## Escherichia coli phoR (Phosphate regulon sensor protein PhoR)

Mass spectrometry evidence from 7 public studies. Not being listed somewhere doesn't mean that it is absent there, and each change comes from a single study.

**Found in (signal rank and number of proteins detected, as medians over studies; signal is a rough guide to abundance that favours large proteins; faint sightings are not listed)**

  cultured cells [no. 1300 of 2000 (4 studies, 960 to 1800)]
  cultured cells (Escherichia coli with Escherichia virus T7) [no. 1600 of 2700 (1 study)]

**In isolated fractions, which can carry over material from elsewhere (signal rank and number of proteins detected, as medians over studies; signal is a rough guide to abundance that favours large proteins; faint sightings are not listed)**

  cultured cells, membrane vesicles, gradient fraction 4 [no. 540 of 2000 (1 study)]
  cultured cells, membrane vesicles, gradient fraction 5 [no. 590 of 2000 (1 study)]

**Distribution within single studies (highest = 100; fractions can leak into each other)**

  fractions of cultured cells: membrane vesicles, gradient fraction 4 100, membrane vesicles, gradient fraction 5 85, membrane vesicles, gradient fraction 3 81, membrane vesicles, gradient fraction 6 65, down to membrane vesicles 36

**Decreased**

  periplasmic hGH production (Hbp signal peptide) vs empty vector, in Escherichia coli W3110 Δrha cells carrying a rhamnose-inducible expression vector, grown in LB: quantified only in empty vector (n=3)
  hfq deletion vs wild type, in Escherichia coli K-12 MG1655 cells grown in Gutnick minimal medium and nitrogen-starved for 24 h: 1.3x (n=3)
  5x rnpA49 amplification vs rnpA49 parent, both at 30 C, in Escherichia coli K-12 MG1655 cultures: 1.4x (n=2)